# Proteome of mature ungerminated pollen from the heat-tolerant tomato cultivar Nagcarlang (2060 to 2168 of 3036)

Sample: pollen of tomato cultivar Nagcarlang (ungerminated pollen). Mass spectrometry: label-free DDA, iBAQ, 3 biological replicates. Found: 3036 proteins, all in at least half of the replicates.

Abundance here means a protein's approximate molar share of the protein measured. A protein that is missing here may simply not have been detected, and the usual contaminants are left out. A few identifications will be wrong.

| Rank | Id | Protein id | Name | Matched species | Amount (ppm) | Seen in |
| --- | --- | --- | --- | --- | --- | --- |
| 2060 | CQW23_15296 | A0A2G2WLN1 | Solyc06g068990.4.1 Mitogen-activated protein kinase (AHRD V3.3 *** A0A2G2WLN1_CAPBA) | Capsicum baccatum | 14 | 3/3 |
| 2061 | Solyc06g065480.4.1Protein-tyrosine-phosp | Solyc06g065480.4.1Protein-tyrosine-phosp | Solyc06g065480.4.1 Protein-tyrosine-phosphatase PT.1 |  | 14 | 3/3 |
| 2062 | A0A2G3CKZ4 | A0A2G3CKZ4 | Solyc03g033400.4.1 Vacuolar protein sorting-associated protein 35 (AHRD V3.3 *** A0A2G3CKZ4_CAPCH) |  | 14 | 3/3 |
| 2063 | Solyc01g005490.3.1IAA-aminoacidhydrolase | Solyc01g005490.3.1IAA-aminoacidhydrolase | Solyc01g005490.3.1 IAA-amino acid hydrolase IL.1 |  | 14 | 3/3 |
| 2064 | T459_28030 | A0A1U8EK03 | Solyc11g064920.2.1 Dihydropyrimidinase (AHRD V3.3 *** A0A1U8EK03_CAPAN) | Capsicum annuum | 14 | 3/3 |
| 2065 | LOC108984312 | A0A2I4DXB2 | Solyc11g071270.2.1 target of Myb protein 1-like (AHRD V3.3 *** A0A2I4DXB2_9ROSI) | Juglans regia | 14 | 3/3 |
| 2066 | B6TJF9 | B6TJF9 | Solyc08g048240.5.1 FolD bifunctional protein (AHRD V3.11 *** tr | Zea mays | 14 | 3/3 |
| 2067 | A0A1U8FNT4 | A0A1U8FNT4 | Solyc02g091880.4.1 Cytochrome c oxidase subunit 6a, mitochondrial (AHRD V3.3 *** A0A1U8FNT4_CAPAN) | Capsicum annuum | 14 | 2/3 |
| 2068 | SlALMT4 | K4BJA0 | Solyc06g072920.3.1 Aluminum-activated malate transporter-like (AHRD V3.3 *** K4BJA0_SOLLC) | Solanum lycopersicum | 14 | 3/3 |
| 2069 | A0A2G2VAM8 | A0A2G2VAM8 | Solyc01g105240.3.1 Ubiquitin carboxyl-terminal hydrolase 46 (AHRD V3.3 *** A0A2G2VAM8_CAPBA) | Capsicum baccatum | 14 | 3/3 |
| 2070 | T459_08200 | A0A2G2ZVU0 | Solyc03g121830.1.1 Glycylpeptide N-tetradecanoyltransferase (AHRD V3.3 *** A0A2G2ZVU0_CAPAN) | Capsicum annuum | 14 | 3/3 |
| 2071 | T459_06694 | A0A2G3ABJ7 | Solyc02g090480.4.1 Peptidyl-prolyl cis-trans isomerase CYP40 (AHRD V3.3 *** A0A2G3ABJ7_CAPAN) | Capsicum annuum | 14 | 2/3 |
| 2072 | DM860_000166 | A0A328CVU0 | Solyc06g062350.4.1 RuvB-like helicase (AHRD V3.3 *** A0A328CVU0_9ASTE) | Cuscuta australis | 14 | 3/3 |
| 2073 | T459_31785 | A0A1U8DXE9 | Solyc01g109220.4.1 Mitochondrial import receptor subunit TOM6-like protein (AHRD V3.3 *** A0A1U8DXE9_CAPAN) | Capsicum annuum | 14 | 3/3 |
| 2074 | LOC108985411 | A0A2I4E1G4 | Solyc01g016380.4.1 protein trichome birefringence-like (AHRD V3.3 *-* A0A2I4E1G4_9ROSI) | Juglans regia | 14 | 3/3 |
| 2075 | Solyc05g008260.3.1Peptidylserinealpha-ga | Solyc05g008260.3.1Peptidylserinealpha-ga | Solyc05g008260.3.1 Peptidyl serine alpha-galactosyltransferase (AHRD V3.3 *** SRGT1_ARATH) |  | 14 | 3/3 |
| 2076 | Solyc01g097540.4.1annexin4 | Solyc01g097540.4.1annexin4 | Solyc01g097540.4.1 annexin 4 |  | 14 | 3/3 |
| 2077 | Solyc03g111660.3.1PeptidaseC78%2Cubiquit | Solyc03g111660.3.1PeptidaseC78%2Cubiquit | Solyc03g111660.3.1 Peptidase C78%2C ubiquitin fold modifier-specific peptidase 1/ 2 (AHRD V3.3 *** AT3G48380.1) |  | 14 | 3/3 |
| 2078 | BTL08 | A0A1I9LQQ9 | Solyc03g098590.3.1 RING/U-box superfamily protein (AHRD V3.3 *** A0A1I9LQQ9_ARATH) | Arabidopsis thaliana | 14 | 3/3 |
| 2079 | A0A2U1LGJ5 | A0A2U1LGJ5 | Solyc04g050190.4.1 Heme oxygenase-like, multi-helical, HAD-like domain protein (AHRD V3.3 *** A0A2U1LGJ5_ARTAN) | Artemisia annua | 14 | 3/3 |
| 2080 | A0A1Y1HY98 | A0A1Y1HY98 | Solyc09g097980.5.1 NAD(P)-linked oxidoreductase, aldo/keto reductase family protein (AHRD V3.11 *** tr | Klebsormidium nitens | 14 | 3/3 |
| 2081 | Solyc08g081010.3.1gamma-glutamylcysteine | Solyc08g081010.3.1gamma-glutamylcysteine | Solyc08g081010.3.1 gamma-glutamylcysteine synthetase 1 |  | 14 | 3/3 |
| 2082 | Solyc02g069380.3.1MembranefusionproteinU | Solyc02g069380.3.1MembranefusionproteinU | Solyc02g069380.3.1 Membrane fusion protein Us.1 |  | 14 | 3/3 |
| 2083 | CTI12_AA536240 | A0A2U1L2R0 | Solyc10g061840.3.1 S-adenosyl-L-methionine-dependent methyltransferases superfamily protein (AHRD V3.3 *** A0A2U1L2R0_ARTAN) | Artemisia annua | 14 | 3/3 |
| 2084 | L195_g001214 | A0A2K3NP24 | Solyc05g015860.4.1 Sphingosine-1-phosphate lyase-like protein (AHRD V3.3 *** A0A2K3NP24_TRIPR) | Trifolium pratense | 14 | 3/3 |
| 2085 | CTI12_AA226010 | A0A2U1NUR8 | Solyc01g095050.3.1 cAMP-regulated phosphoprotein 19-related protein (AHRD V3.3 *** A0A2U1NUR8_ARTAN) | Artemisia annua | 14 | 3/3 |
| 2086 | catch B | Q40413 | Solyc02g069090.4.1 Cathepsin B-like cysteine proteinase (AHRD V3.11 *** tr | Nicotiana rustica | 14 | 3/3 |
| 2087 | T459_17543 | A0A2G2ZC59 | Solyc06g068590.4.1 Serine/threonine-protein kinase fray2 (AHRD V3.3 *** A0A2G2ZC59_CAPAN) | Capsicum annuum | 14 | 3/3 |
| 2088 | T459_29743 | A0A2G2Y6H0 | Solyc11g006780.2.1 Vesicle-associated membrane protein (AHRD V3.3 *** A0A2G2Y6H0_CAPAN) | Capsicum annuum | 14 | 3/3 |
| 2089 | B6TPP7 | B6TPP7 | Solyc03g121910.1.1 Threonine synthase (AHRD V3.3 *** B6TPP7_MAIZE) | Zea mays | 14 | 3/3 |
| 2090 | BVC80_9083g142 | A0A200PRK7 | Solyc02g089110.3.1 Mitochondrial carrier protein (AHRD V3.3 *** A0A200PRK7_9MAGN) | Macleaya cordata | 14 | 3/3 |
| 2091 | T459_28668 | A0A1U8EL12 | Solyc11g069700.2.1 Elongation factor 1-alpha (AHRD V3.3 *** A0A1U8EL12_CAPAN) | Capsicum annuum | 14 | 2/3 |
| 2092 | T459_30989 | A0A2G2YA09 | Solyc12g089210.2.1 Ornithine carbamoyltransferase (AHRD V3.3 *** A0A2G2YA09_CAPAN) | Capsicum annuum | 14 | 3/3 |
| 2093 | A0A2G3C6V7 | A0A2G3C6V7 | Solyc07g025170.3.1 Exocyst complex component SEC3A (AHRD V3.3 *** A0A2G3C6V7_CAPCH) |  | 14 | 3/3 |
| 2094 | A0A2G3B0Q7 | A0A2G3B0Q7 | Solyc11g008620.2.1 Phosphoglycolate phosphatase (AHRD V3.3 *** A0A2G3B0Q7_CAPCH) |  | 13 | 3/3 |
| 2095 | Solyc12g010320.2.1temperature-inducedlip | Solyc12g010320.2.1temperature-inducedlip | Solyc12g010320.2.1 temperature-induced lipocalin |  | 13 | 2/3 |
| 2096 | CTI12_AA516560 | A0A2U1L978 | Solyc03g115740.2.1 Galactosyl transferase GMA12/MNN10 family protein (AHRD V3.3 *** A0A2U1L978_ARTAN) | Artemisia annua | 13 | 3/3 |
| 2097 | CTI12_AA024140 | A0A2U1QIX6 | Solyc06g060070.3.1 2-oxoglutarate (2OG) and Fe(II)-dependent oxygenase superfamily protein (AHRD V3.3 *** A0A2U1QIX6_ARTAN) | Artemisia annua | 13 | 3/3 |
| 2098 | ISTL8 | Q8L402 | Solyc06g066690.4.1 Regulator of Vps4 activity in the MVB pathway protein (AHRD V3.3 *** Q8L402_ARATH) | Arabidopsis thaliana | 13 | 3/3 |
| 2099 | Solyc10g085970.3.1ProteinMODIFIEROFSN.1 | Solyc10g085970.3.1ProteinMODIFIEROFSN.1 | Solyc10g085970.3.1 Protein MODIFIER OF SN.1 |  | 13 | 3/3 |
| 2100 | A0A1U8FJR2 | A0A1U8FJR2 | Solyc02g070520.3.1 alpha-1,2-Mannosidase (AHRD V3.3 *** A0A1U8FJR2_CAPAN) | Capsicum annuum | 13 | 3/3 |
| 2101 | A0A2G2ZIS6 | A0A2G2ZIS6 | Solyc05g050680.4.1 Casein kinase II subunit beta (AHRD V3.3 *** A0A2G2ZIS6_CAPAN) | Capsicum annuum | 13 | 3/3 |
| 2102 | JMJ29 | C0SV12 | Lysine-specific demethylase JMJ29 | Arabidopsis thaliana | 13 | 2/3 |
| 2103 | PMVK | A0A2L0V4K1 | Solyc08g076140.3.1 Phosphomevalonate kinase (AHRD V3.3 *** A0A2L0V4K1_9APIA) | Trachyspermum ammi | 13 | 3/3 |
| 2104 | LOC108998481 | A0A2I4FFZ1 | Solyc03g096680.2.1 Eukaryotic translation initiation factor 3 subunit G (AHRD V3.3 *** A0A2I4FFZ1_9ROSI) | Juglans regia | 13 | 3/3 |
| 2105 | L195_g001992 | A0A2K3NR85 | Solyc04g082560.4.1 Calcium-binding ef-hand-containing protein (AHRD V3.3 *** A0A2K3NR85_TRIPR) | Trifolium pratense | 13 | 3/3 |
| 2106 | MP_TR4538_c0_g1_i1_g.11969 | A0A1J3IPC4 | Solyc10g008990.5.1 Trafficking protein particle complex subunit 13 (AHRD V3.11 *** tr | Noccaea caerulescens | 13 | 3/3 |
| 2107 | Solyc01g056720.4.1smallbasicintrinsicpro | Solyc01g056720.4.1smallbasicintrinsicpro | Solyc01g056720.4.1 small basic intrinsic protein 2.1 |  | 13 | 2/3 |
| 2108 | Solyc08g076130.3.1E2F/DPfamilywinged-hel | Solyc08g076130.3.1E2F/DPfamilywinged-hel | Solyc08g076130.3.1 E2F/DP family winged-helix DNA-binding domain-containing protein (AHRD V3.3 *** AT4G19003.6) |  | 13 | 3/3 |
| 2109 | CQW23_10466 | A0A2G2WZW7 | Solyc04g074630.4.1 Serine--tRNA ligase (AHRD V3.3 *** A0A2G2WZW7_CAPBA) | Capsicum baccatum | 13 | 3/3 |
| 2110 | Solyc01g091160.4.1arginase1 | Solyc01g091160.4.1arginase1 | Solyc01g091160.4.1 arginase 1 |  | 13 | 2/3 |
| 2111 | T459_23590 | A0A1U8EDD2 | Solyc09g064850.3.1 Glutathione peroxidase (AHRD V3.3 *** A0A1U8EDD2_CAPAN) | Capsicum annuum | 13 | 3/3 |
| 2112 | Solyc06g062510.3.1Chargedmultivesicularb | Solyc06g062510.3.1Chargedmultivesicularb | Solyc06g062510.3.1 Charged multivesicular body protein.1 |  | 13 | 2/3 |
| 2113 | trpB | B2J8R2 | Solyc07g064280.3.1 Tryptophan synthase beta chain (AHRD V3.3 *** B2J8R2_NOSP7) | Nostoc punctiforme | 13 | 3/3 |
| 2114 | BVC80_849g13 | A0A200Q0X1 | Solyc02g021230.4.1 Nucleotide-diphospho-sugar transferase (AHRD V3.3 *** A0A200Q0X1_9MAGN) | Macleaya cordata | 13 | 3/3 |
| 2115 | CTI12_AA394540 | A0A2U1MCF4 | Solyc07g008075.1.1 Transducin family protein / WD-40 repeat family protein (AHRD V3.3 *-* A0A2U1MCF4_ARTAN) | Artemisia annua | 13 | 2/3 |
| 2116 | A0A2G3DAS5 | A0A2G3DAS5 | Solyc08g081820.5.1 Cation/H(+) antiporter 19 (AHRD V3.11 *** tr |  | 13 | 3/3 |
| 2117 | At1g07330 | F4HQL7 | Solyc06g005960.5.1 Dentin sialophosphoprotein (AHRD V3.11 *-* tr | Arabidopsis thaliana | 13 | 3/3 |
| 2118 | A0A1U8EDZ1 | A0A1U8EDZ1 | Solyc01g090690.5.1 Elongation factor G, mitochondrial (AHRD V3.11 *** tr | Capsicum annuum | 13 | 3/3 |
| 2119 | A0A2G3AE76 | A0A2G3AE76 | Solyc08g080370.3.1 Acetylornithine aminotransferase, mitochondrial (AHRD V3.3 *** A0A2G3AE76_CAPAN) | Capsicum annuum | 13 | 3/3 |
| 2120 | CTI12_AA117440 | A0A2U1PT03 | Solyc11g069490.3.1 SIT4 phosphatase-associated family protein (AHRD V3.3 *** A0A2U1PT03_ARTAN) | Artemisia annua | 13 | 3/3 |
| 2121 | I6YVX5 | I6YVX5 | Solyc02g063547.1.1 Squalene epoxidase (AHRD V3.3 *** I6YVX5_9ASPA) | Chlorophytum borivilianum | 13 | 3/3 |
| 2122 | BVC80_1543g221 | A0A200R223 | Solyc01g079450.3.1 Peptidase S9 (AHRD V3.3 *** A0A200R223_9MAGN) | Macleaya cordata | 13 | 3/3 |
| 2123 | A0A2G2W952 | A0A2G2W952 | Solyc01g107640.3.1 Protein TIC 21, chloroplastic (AHRD V3.3 *** A0A2G2W952_CAPBA) | Capsicum baccatum | 13 | 3/3 |
| 2124 | T459_33105 | A0A1U8GQD3 | Solyc01g100840.3.1 Trafficking protein particle complex subunit 4 (AHRD V3.3 *** A0A1U8GQD3_CAPAN) | Capsicum annuum | 13 | 2/3 |
| 2125 | BVC80_1769g66 | A0A200QTM8 | Solyc03g097060.4.1 Exostosin-like (AHRD V3.3 *** A0A200QTM8_9MAGN) | Macleaya cordata | 13 | 3/3 |
| 2126 | T459_06608 | A0A1U8FYZ5 | Solyc02g092410.3.1 Adenylyl-sulfate kinase (AHRD V3.3 *** A0A1U8FYZ5_CAPAN) | Capsicum annuum | 13 | 2/3 |
| 2127 | BVC80_9065g84 | A0A200PNL2 | Solyc04g049630.3.1 Peptidase S9 (AHRD V3.3 *** A0A200PNL2_9MAGN) | Macleaya cordata | 13 | 3/3 |
| 2128 | A0A2G3D6M1 | A0A2G3D6M1 | Solyc02g082250.4.1 Thioredoxin reductase (AHRD V3.3 *** A0A2G3D6M1_CAPCH) |  | 13 | 3/3 |
| 2129 | Solyc12g098420.3.1UBXdomain-containingpr | Solyc12g098420.3.1UBXdomain-containingpr | Solyc12g098420.3.1 UBX domain-containing protein.1 |  | 13 | 3/3 |
| 2130 | T459_30629 | A0A1U8EV38 | Solyc12g056240.2.1 Glutathione peroxidase (AHRD V3.3 *** A0A1U8EV38_CAPAN) | Capsicum annuum | 13 | 2/3 |
| 2131 | CQW23_03017 | A0A2G2XT28 | Solyc01g088700.4.1 Eukaryotic translation initiation factor 4G (AHRD V3.3 *** A0A2G2XT28_CAPBA) | Capsicum baccatum | 13 | 3/3 |
| 2132 | A0A2G3BMS5 | A0A2G3BMS5 | Solyc12g005870.4.1 NEDD8-activating enzyme E1 regulatory subunit (AHRD V3.11 *** tr |  | 13 | 3/3 |
| 2133 | A0A2G3BRK1 | A0A2G3BRK1 | Solyc08g062820.3.1 Cytokinin riboside 5-monophosphate phosphoribohydrolase (AHRD V3.3 *** A0A2G3BRK1_CAPCH) |  | 12 | 2/3 |
| 2134 | CTI12_AA315620 | A0A2U1N2H6 | Solyc01g080520.3.1 Protein kinase family protein (AHRD V3.3 *** A0A2U1N2H6_ARTAN) | Artemisia annua | 12 | 3/3 |
| 2135 | Solyc09g015530.3.1transmembraneprotein(A | Solyc09g015530.3.1transmembraneprotein(A | Solyc09g015530.3.1 transmembrane protein (AHRD V3.3 *** AT3G51580.1) |  | 12 | 3/3 |
| 2136 | A0A2G3DGC1 | A0A2G3DGC1 | Solyc01g009443.2.1 Mitochondrial inner membrane protease ATP23 (AHRD V3.11 *** tr |  | 12 | 2/3 |
| 2137 | T459_07118 | A0A2G3ACQ0 | Solyc02g093820.5.1 Plant UBX domain-containing protein 1 (AHRD V3.11 *** tr | Capsicum annuum | 12 | 3/3 |
| 2138 | Solyc06g075280.3.1vicilin-likeseedstorag | Solyc06g075280.3.1vicilin-likeseedstorag | Solyc06g075280.3.1 vicilin-like seed storage protein isoform .1 |  | 12 | 2/3 |
| 2139 | CQW23_18151 | A0A2G2WFU6 | Solyc07g066580.3.1 Sulfurtransferase (AHRD V3.3 *** A0A2G2WFU6_CAPBA) | Capsicum baccatum | 12 | 3/3 |
| 2140 | Solyc06g084520.3.1Cul1 | Solyc06g084520.3.1Cul1 | Solyc06g084520.3.1 Cul1 |  | 12 | 3/3 |
| 2141 | At4g36210 | B3H797 | Solyc03g033640.3.1 Transmembrane/coiled-coil protein (DUF726) (AHRD V3.3 *** B3H797_ARATH) | Arabidopsis thaliana | 12 | 3/3 |
| 2142 | T459_18945 | A0A1U8H8P1 | Solyc07g007030.1.1 Transmembrane 9 superfamily member (AHRD V3.3 *** A0A1U8H8P1_CAPAN) | Capsicum annuum | 12 | 2/3 |
| 2143 | At3g10200 | A0A1I9LQ25 | Solyc10g079450.2.1 S-adenosyl-L-methionine-dependent methyltransferases superfamily protein (AHRD V3.3 *** A0A1I9LQ25_ARATH) | Arabidopsis thaliana | 12 | 3/3 |
| 2144 | GA_TR1408_c0_g1_i1_g.4524 | A0A1J3CLI6 | Solyc05g054370.2.1 Acyl-CoA dehydrogenase family member 10 (AHRD V3.3 *** A0A1J3CLI6_NOCCA) | Noccaea caerulescens | 12 | 3/3 |
| 2145 | BVC80_1827g19 | A0A200QB29 | Solyc08g079500.3.1 Myeloid leukemia factor (AHRD V3.3 *** A0A200QB29_9MAGN) | Macleaya cordata | 12 | 2/3 |
| 2146 | LOC100275997 | B6T2N0 | Solyc10g081380.2.1 DnaJ/Hsp40 cysteine-rich domain superfamily protein (AHRD V3.3 *** B6T2N0_MAIZE) | Zea mays | 12 | 3/3 |
| 2147 | LOC107787039 | Q941H9 | Solyc10g081180.2.1 RNA-binding protein (AHRD V3.3 *-* Q941H9_TOBAC) | Nicotiana tabacum | 12 | 2/3 |
| 2148 | T459_21787 | A0A2G2YXL6 | Solyc05g049950.3.1 Small nuclear ribonucleoprotein-associated protein (AHRD V3.3 *-* A0A2G2YXL6_CAPAN) | Capsicum annuum | 12 | 3/3 |
| 2149 | CQW23_16494 | A0A2G2WBB8 | Solyc07g007550.3.1 Heparanase-like protein 3 (AHRD V3.3 *** A0A2G2WBB8_CAPBA) | Capsicum baccatum | 12 | 3/3 |
| 2150 | CTI12_AA371940 | A0A2U1MK24 | Solyc11g008570.2.1 Metallophosphoesterase domain-containing protein (AHRD V3.3 *** A0A2U1MK24_ARTAN) | Artemisia annua | 12 | 3/3 |
| 2151 | Solyc07g062130.3.1trifunctionalUDP-gluco | Solyc07g062130.3.1trifunctionalUDP-gluco | Solyc07g062130.3.1 trifunctional UDP-glucose 4,6-dehydratase/UDP-4-keto-6-deoxy-D-glucose 3,5-epimerase/UDP-4-keto-L-rhamnose-reductase RH.1 |  | 12 | 3/3 |
| 2152 | K4AYF5 | K4AYF5 | Solyc01g087650.4.1 Conserved oligomeric Golgi complex subunit 8 (AHRD V3.3 *** K4AYF5_SOLLC) |  | 12 | 3/3 |
| 2153 | Solyc05g055250.2.1beta-mannosyltransfera | Solyc05g055250.2.1beta-mannosyltransfera | Solyc05g055250.2.1 beta-mannosyltransferase 4-like (AHRD V3.3 *** XP_023550939.1) |  | 12 | 2/3 |
| 2154 | A0A1U8FLJ7 | A0A1U8FLJ7 | Solyc02g080270.4.1 Vacuolar protein sorting-associated protein 28 homolog (AHRD V3.11 *** tr | Capsicum annuum | 12 | 3/3 |
| 2155 | Solyc01g079840.3.1NEDD8-activatingenzyme | Solyc01g079840.3.1NEDD8-activatingenzyme | Solyc01g079840.3.1 NEDD8-activating enzyme .1 |  | 12 | 3/3 |
| 2156 | CTI12_AA108850 | A0A2U1PV42 | Solyc02g036330.3.1 P-loop containing nucleoside triphosphate hydrolases superfamily protein (AHRD V3.3 *** A0A2U1PV42_ARTAN) | Artemisia annua | 12 | 3/3 |
| 2157 | L195_g019556 | A0A2K3N074 | Solyc12g009060.2.1 Vacuolar sorting-associated protein 2-like (AHRD V3.3 *** A0A2K3N074_TRIPR) | Trifolium pratense | 12 | 3/3 |
| 2158 | A0A1U8GH76 | A0A1U8GH76 | Solyc03g005410.4.1 Phosphatidate cytidylyltransferase (AHRD V3.3 *** A0A1U8GH76_CAPAN),Pfam:PF01148 | Capsicum annuum | 12 | 3/3 |
| 2159 | LOC109005216 | A0A2I4G6P1 | Solyc08g068580.5.1 phospholipase D Z-like (AHRD V3.11 *** tr | Juglans regia | 12 | 2/3 |
| 2160 | A0A1J3HP52 | A0A1J3HP52 | Solyc07g044810.3.1 Endoplasmic reticulum-Golgi intermediate compartment protein 3 (AHRD V3.3 *** A0A1J3HP52_NOCCA) | Noccaea caerulescens | 12 | 3/3 |
| 2161 | T459_11734 | A0A1U8GQ16 | Solyc06g060100.3.1 Mannose-6-phosphate isomerase (AHRD V3.3 *** A0A1U8GQ16_CAPAN) | Capsicum annuum | 12 | 3/3 |
| 2162 | Solyc08g005060.3.1cobaltionbindingprotei | Solyc08g005060.3.1cobaltionbindingprotei | Solyc08g005060.3.1 cobalt ion binding protein (AHRD V3.3 *** AT1G71310.2) |  | 12 | 3/3 |
| 2163 | Q6V9I4 | Q6V9I4 | Solyc08g005590.5.1 SWIb domain-containing protein (AHRD V3.11 *** tr | Solanum lycopersicum | 12 | 2/3 |
| 2164 | A4A49_08772 | A0A1J6HZG4 | Solyc10g044740.2.1 Aspartic proteinase-like protein 2 (AHRD V3.3 *** A0A1J6HZG4_NICAT) | Nicotiana attenuata | 12 | 3/3 |
| 2165 | LOC109000754 | A0A2I4FNQ4 | Solyc07g065745.1.1 GBF-interacting protein 1-like (AHRD V3.3 *-* A0A2I4FNQ4_9ROSI) | Juglans regia | 12 | 3/3 |
| 2166 | Solyc11g007830.2.1proteintyrosinephospha | Solyc11g007830.2.1proteintyrosinephospha | Solyc11g007830.2.1 protein tyrosine phosphatase |  | 12 | 3/3 |
| 2167 | A0A2G3CP38 | A0A2G3CP38 | Solyc04g076380.4.1 NADPH--cytochrome P450 reductase (AHRD V3.3 *** A0A2G3CP38_CAPCH) |  | 12 | 2/3 |
| 2168 | L195_g006475 | A0A2K3P3P3 | Solyc01g109360.3.1 Tyrosine-tRNA ligase-like protein (AHRD V3.3 *** A0A2K3P3P3_TRIPR) | Trifolium pratense | 12 | 3/3 |